## rpsS (Small ribosomal subunit protein uS19), Vibrio cholerae [Q9KNY8]

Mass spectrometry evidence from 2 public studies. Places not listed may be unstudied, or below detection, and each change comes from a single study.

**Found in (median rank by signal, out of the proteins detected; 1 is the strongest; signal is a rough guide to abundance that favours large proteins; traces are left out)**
cultured cells: rank 250 of 2200 (1 study)

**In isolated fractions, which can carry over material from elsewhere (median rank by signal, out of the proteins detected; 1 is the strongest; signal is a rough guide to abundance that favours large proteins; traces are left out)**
cultured cells, membranes: rank 310 of 1700 (1 study)

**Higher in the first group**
Vibrio cholerae cells; luxO and hapR double knockout vs luxO knockout: 1.5-fold (n=4)

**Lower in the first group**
Vibrio cholerae cells; luxO knockout vs wild type: 1.4-fold (n=4)